Heart negative-mode polar metabolites in male C57BL/6J mice after 30 weeks of a high-fat high-sucrose (western) versus control diet

Male C57BL/6J mice ate either a western-style diet high in both fat and sucrose or a control diet for 30 weeks from 8 weeks of age. Hearts were freeze-clamped at collection and water-soluble metabolites were measured with a targeted negative-mode LC-MS/MS panel. Hyocholic acid is a bile acid shaped by liver synthesis and gut bacterial metabolism.

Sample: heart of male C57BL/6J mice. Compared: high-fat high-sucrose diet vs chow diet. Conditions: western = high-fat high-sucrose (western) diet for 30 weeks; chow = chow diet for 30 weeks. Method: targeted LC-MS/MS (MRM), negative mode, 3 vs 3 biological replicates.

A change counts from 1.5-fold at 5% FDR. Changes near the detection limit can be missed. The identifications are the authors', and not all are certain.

Of 91 compounds compared, none was higher and 1 lower in “western” than in “chow”.

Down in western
Hyocholic acid: 4.3x, 3/3 agree.

Hyocholic acid was lower. The high-fat diet alone gives a similar drop and high sucrose alone does not.